XP_020922642.1 – polymerase I and transcript release factor in Sus scrofa

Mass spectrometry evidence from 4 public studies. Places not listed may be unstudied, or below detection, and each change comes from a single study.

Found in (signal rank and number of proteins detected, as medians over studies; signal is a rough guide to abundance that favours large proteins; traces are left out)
- skeletal muscle; rank 180 of 1800 (2 studies, 170 to 200)
- skeletal muscle (thigh); rank 210 of 1700 (1 study)
- heart; rank 180 of 1300 (2 studies)
- skeletal muscle (upper arm); rank 210 of 1600 (1 study)
- muscle satellite cells; rank 280 of 2700 (1 study)
- biceps femoris muscle; rank 210 of 910 (1 study)
- triceps brachii muscle; rank 230 of 950 (1 study)
- maxillary alveolar bone; rank 190 of 430 (1 study)
- mandibular alveolar bone; rank 210 of 400 (1 study)